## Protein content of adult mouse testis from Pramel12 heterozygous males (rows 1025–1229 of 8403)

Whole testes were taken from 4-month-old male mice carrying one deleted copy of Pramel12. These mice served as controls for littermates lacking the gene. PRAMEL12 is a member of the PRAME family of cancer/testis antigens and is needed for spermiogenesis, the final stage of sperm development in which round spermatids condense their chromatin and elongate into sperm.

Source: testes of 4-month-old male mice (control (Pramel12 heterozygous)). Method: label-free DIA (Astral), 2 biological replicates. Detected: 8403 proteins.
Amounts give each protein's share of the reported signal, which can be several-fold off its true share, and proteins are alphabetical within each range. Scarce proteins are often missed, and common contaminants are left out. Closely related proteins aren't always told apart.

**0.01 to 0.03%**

| symbol | name |
| --- | --- |
| Abcb9 | ABC-type oligopeptide transporter ABCB9 |
| Acad10 | Acyl-CoA dehydrogenase family member 10 |
| Acadsb | Short/branched chain specific acyl-CoA dehydrogenase, mitochondrial |
| Acot9 | Acyl-coenzyme A thioesterase 9, mitochondrial |
| Actl6a | Actin-like protein 6A |
| Agpat3 | 1-acyl-sn-glycerol-3-phosphate acyltransferase gamma |
| Ahsa1 | Activator of 90 kDa heat shock protein ATPase homolog 1 |
| Aimp2 | Aminoacyl tRNA synthase complex-interacting multifunctional protein 2 |
| Ak3 | GTP:AMP phosphotransferase AK3, mitochondrial |
| Alad | Delta-aminolevulinic acid dehydratase |
| Alyref | THO complex subunit 4 |
| Ap2a1 | AP-2 complex subunit alpha-1 |
| Arl1 | ADP-ribosylation factor-like protein 1 |
| Arl6ip1 | ADP-ribosylation factor-like protein 6-interacting protein 1 |
| Armc12 | Armadillo repeat-containing protein 12 |
| Arpc3 | Actin-related protein 2/3 complex subunit 3 |
| Aspscr1 | Tether containing UBX domain for GLUT4 |
| Atp5f1e | ATP synthase F(1) complex subunit epsilon, mitochondrial |
| Atp5pf | ATP synthase peripheral stalk subunit F6, mitochondrial |
| Atp6v0d1 | V-type proton ATPase subunit d 1 |
| Bclaf1 | Bcl-2-associated transcription factor 1 |
| Blmh | Bleomycin hydrolase |
| Blvrb | Flavin reductase (NADPH) |
| Cab39 | Calcium-binding protein 39 |
| Cab39l | Calcium-binding protein 39-like |
| Camkk2 | Calcium/calmodulin-dependent protein kinase kinase 2 |
| Cep72 | Centrosomal protein of 72 kDa |
| Ces1d | Carboxylesterase 1D |
| Cfap20 | Cilia- and flagella-associated protein 20 |
| CK054_MOUSE | Ester hydrolase C11orf54 homolog |
| Copb1 | Coatomer subunit beta |
| Copb2 | Coatomer subunit beta' |
| Copg2 | Coatomer subunit gamma-2 |
| Cops2 | COP9 signalosome complex subunit 2 |
| Cops5 | COP9 signalosome complex subunit 5 |
| Coro1b | Coronin-1B |
| Cox6b1 | Cytochrome c oxidase subunit 6B1 |
| Crybg3 | Beta/gamma crystallin domain-containing protein 3 |
| Csk | Tyrosine-protein kinase CSK |
| Csnk1a1 | Casein kinase I isoform alpha |
| Ctps1 | CTP synthase 1 |
| Dctn2 | Dynactin subunit 2 |
| Ddx6 | Probable ATP-dependent RNA helicase DDX6 |
| Dnajc3 | DnaJ homolog subfamily C member 3 |
| Dync1i2 | Cytoplasmic dynein 1 intermediate chain 2 |
| Dynlt2 | Dynein light chain Tctex-type protein 2 |
| Ebp | 3-beta-hydroxysteroid-Delta(8),Delta(7)-isomerase |
| Edf1 | Endothelial differentiation-related factor 1 |
| Eif2s2 | Eukaryotic translation initiation factor 2 subunit 2 |
| Eif2s3y | Eukaryotic translation initiation factor 2 subunit 3, Y-linked |
| Eif3d | Eukaryotic translation initiation factor 3 subunit D |
| Eif3l | Eukaryotic translation initiation factor 3 subunit L |
| Eif4g1 | Eukaryotic translation initiation factor 4 gamma 1 |
| Eif4g3 | Eukaryotic translation initiation factor 4 gamma 3 |
| Espn | Espin |
| Fam118b | Protein FAM118B |
| Fam98b | Protein FAM98B |
| Farsa | Phenylalanine--tRNA ligase alpha subunit |
| Fmod | Fibromodulin |
| Fubp1 | Far upstream element-binding protein 1 |
| Gars1 | Glycine--tRNA ligase |
| Gatd3 | Glutamine amidotransferase-like class 1 domain-containing protein 3, mitochondrial |
| Gbp5 | Guanylate-binding protein 5 |
| Gcna | Germ cell nuclear acidic protein |
| Glb1l3 | Beta-galactosidase-1-like protein 3 |
| Glo1 | Lactoylglutathione lyase |
| Glod4 | Glyoxalase domain-containing protein 4 |
| Gorasp2 | Golgi reassembly-stacking protein 2 |
| Got2 | Aspartate aminotransferase, mitochondrial |
| Gpd1l | Glycerol-3-phosphate dehydrogenase 1-like protein |
| Grhpr | Glyoxylate reductase/hydroxypyruvate reductase |
| Gstt2 | Glutathione S-transferase theta-2 |
| H1-9 | Histone H1.9 |
| Hacd3 | Very-long-chain (3R)-3-hydroxyacyl-CoA dehydratase 3 |
| Hars1 | Histidine--tRNA ligase, cytoplasmic |
| Hdac6 | Protein deacetylase HDAC6 |
| Hdgf | Hepatoma-derived growth factor |
| Herc2 | E3 ubiquitin-protein ligase HERC2 |
| Hm13 | Signal peptide peptidase |
| Hmga1 | High mobility group protein HMG-I/HMG-Y |
| Hnrnpul2 | Heterogeneous nuclear ribonucleoprotein U-like protein 2 |
| Hprt1 | Hypoxanthine-guanine phosphoribosyltransferase |
| Hsd17b10 | 3-hydroxyacyl-CoA dehydrogenase type-2 |
| Hsd17b12 | Very-long-chain 3-oxoacyl-CoA reductase |
| Hspb1 | Heat shock protein beta-1 |
| Iah1 | Isoamyl acetate-hydrolyzing esterase 1 homolog |
| Ide | Insulin-degrading enzyme |
| Ift140 | Intraflagellar transport protein 140 homolog |
| Kif2a | Kinesin-like protein KIF2A |
| Kpna2 | Importin subunit alpha-1 |
| Kpna3 | Importin subunit alpha-4 |
| Kpna6 | Importin subunit alpha-7 |
| Larp1 | La-related protein 1 |
| Lman1 | Protein ERGIC-53 |
| Lmna | Prelamin-A/C |
| Lrpap1 | Alpha-2-macroglobulin receptor-associated protein |
| Lsm3 | U6 snRNA-associated Sm-like protein LSm3 |
| Macroh2a1 | Core histone macro-H2A.1 |
| Mapk3 | Mitogen-activated protein kinase 3 |
| Mdc1 | Mediator of DNA damage checkpoint protein 1 |
| Mex3d | RNA-binding protein MEX3D |
| Mfap4 | Microfibril-associated glycoprotein 4 |
| Mtatp8 | ATP synthase F(0) complex subunit 8 |
| Mug1 | Murinoglobulin-1 |
| Mycbp | c-Myc-binding protein |
| Myl9 | Myosin regulatory light polypeptide 9 |
| Nagk | N-acetyl-D-glucosamine kinase |
| Ncoa5 | Nuclear receptor coactivator 5 |
| Ndufa4 | Cytochrome c oxidase subunit NDUFA4 |
| Ndufa6 | NADH dehydrogenase [ubiquinone] 1 alpha subcomplex subunit 6 |
| Ndufab1 | Acyl carrier protein, mitochondrial |
| Ndufb3 | NADH dehydrogenase [ubiquinone] 1 beta subcomplex subunit 3 |
| Ndufs3 | NADH dehydrogenase [ubiquinone] iron-sulfur protein 3, mitochondrial |
| Ndufs5 | NADH dehydrogenase [ubiquinone] iron-sulfur protein 5 |
| Ndufv1 | NADH dehydrogenase [ubiquinone] flavoprotein 1, mitochondrial |
| Nsfl1c | NSFL1 cofactor p47 |
| Nudt21 | Cleavage and polyadenylation specificity factor subunit 5 |
| Oaz3 | Ornithine decarboxylase antizyme 3 |
| Otub2 | Ubiquitin thioesterase OTUB2 |
| Pbp2 | Phosphatidylethanolamine-binding protein 2 |
| Pcm1 | Pericentriolar material 1 protein |
| Pdcd5 | Programmed cell death protein 5 |
| Pfas | Phosphoribosylformylglycinamidine synthase |
| Pgm3 | Phosphoacetylglucosamine mutase |
| Phf5a | PHD finger-like domain-containing protein 5A |
| Phpt1 | 14 kDa phosphohistidine phosphatase |
| Piwil2 | Piwi-like protein 2 |
| Plaa | Phospholipase A-2-activating protein |
| Ppm1g | Protein phosphatase 1G |
| Ppme1 | Protein phosphatase methylesterase 1 |
| Ppp2r1b | Serine/threonine-protein phosphatase 2A 65 kDa regulatory subunit A beta isoform |
| Ppp3cc | Serine/threonine-protein phosphatase 2B catalytic subunit gamma isoform |
| Ppp4r4 | Serine/threonine-protein phosphatase 4 regulatory subunit 4 |
| Prpf38b | Pre-mRNA-splicing factor 38B |
| Prss21 | Testisin |
| Psat1 | Phosphoserine aminotransferase |
| Psmd9 | 26S proteasome non-ATPase regulatory subunit 9 |
| Psme4 | Proteasome activator complex subunit 4 |
| Ptgr3 | Prostaglandin reductase-3 |
| Pudp | Pseudouridine-5'-phosphatase |
| Rer1 | Protein RER1 |
| Rexo2 | Oligoribonuclease, mitochondrial |
| Rnpep | Aminopeptidase B |
| Rpl18a | Large ribosomal subunit protein eL20 |
| Rpl19 | Large ribosomal subunit protein eL19 |
| Rpl32 | Large ribosomal subunit protein eL32 |
| Rps15 | Small ribosomal subunit protein uS19 |
| Rps26 | Small ribosomal subunit protein eS26 |
| Rps27l | Small ribosomal subunit protein eS27-like |
| Rps8 | Small ribosomal subunit protein eS8 |
| Rras2 | Ras-related protein R-Ras2 |
| Rsph6a | Radial spoke head protein 6 homolog A |
| Sars1 | Serine--tRNA ligase, cytoplasmic |
| Scp2 | Sterol carrier protein 2 |
| Sdhc | Succinate dehydrogenase cytochrome b560 subunit, mitochondrial |
| Sec23a | Protein transport protein Sec23A |
| Sf3a1 | Splicing factor 3A subunit 1 |
| Sf3b2 | Splicing factor 3B subunit 2 |
| Sh3gl1 | Endophilin-A2 |
| Sh3gl3 | Endophilin-A3 |
| Slc25a1 | Tricarboxylate transport protein, mitochondrial |
| Slc44a2 | Choline transporter-like protein 2 |
| Sltm | SAFB-like transcription modulator |
| Smcp | Sperm mitochondrial-associated cysteine-rich protein |
| Snrpa | U1 small nuclear ribonucleoprotein A |
| Spata19 | Spermatogenesis-associated protein 19, mitochondrial |
| Spcs1 | Signal peptidase complex subunit 1 |
| Spcs2 | Signal peptidase complex subunit 2 |
| Sptbn1 | Spectrin beta chain, non-erythrocytic 1 |
| Srrm2 | Serine/arginine repetitive matrix protein 2 |
| Srrt | Serrate RNA effector molecule homolog |
| Srsf10 | Serine/arginine-rich splicing factor 10 |
| Ssr1 | Translocon-associated protein subunit alpha |
| Stk33 | Serine/threonine-protein kinase 33 |
| Strbp | Spermatid perinuclear RNA-binding protein |
| Suox | Sulfite oxidase, mitochondrial |
| Sypl1 | Synaptophysin-like protein 1 |
| Tbcb | Tubulin-folding cofactor B |
| Tekt4 | Tektin-4 |
| Thrap3 | Thyroid hormone receptor-associated protein 3 |
| Thyn1 | Thymocyte nuclear protein 1 |
| Timm13 | Mitochondrial import inner membrane translocase subunit Tim13 |
| Tm9sf2 | Transmembrane 9 superfamily member 2 |
| Tmx1 | Thioredoxin-related transmembrane protein 1 |
| Tnrc6c | Trinucleotide repeat-containing gene 6C protein |
| Tomm70 | Mitochondrial import receptor subunit TOM70 |
| Tpp1 | Tripeptidyl-peptidase 1 |
| Tppp2 | Tubulin polymerization-promoting protein family member 2 |
| Tpt1 | Translationally-controlled tumor protein |
| Tsc22d1 | TSC22 domain family protein 1 |
| Tsc22d2 | TSC22 domain family protein 2 |
| Ttc21a | Tetratricopeptide repeat protein 21A |
| Txndc5 | Thioredoxin domain-containing protein 5 |
| Uba3 | NEDD8-activating enzyme E1 catalytic subunit |
| Uba6 | Ubiquitin-like modifier-activating enzyme 6 |
| Ugp2 | UTP--glucose-1-phosphate uridylyltransferase |
| Vapb | Vesicle-associated membrane protein-associated protein B |
| Vps13a | Intermembrane lipid transfer protein VPS13A |
| Vps29 | Vacuolar protein sorting-associated protein 29 |
| Vps4a | Vacuolar protein sorting-associated protein 4A |
| Wdr12 | Ribosome biogenesis protein WDR12 |
| Wdr62 | WD repeat-containing protein 62 |
| Wdr77 | Methylosome protein WDR77 |
| Zfp91 | E3 ubiquitin-protein ligase ZFP91 |
| Znf207 | BUB3-interacting and GLEBS motif-containing protein ZNF207 |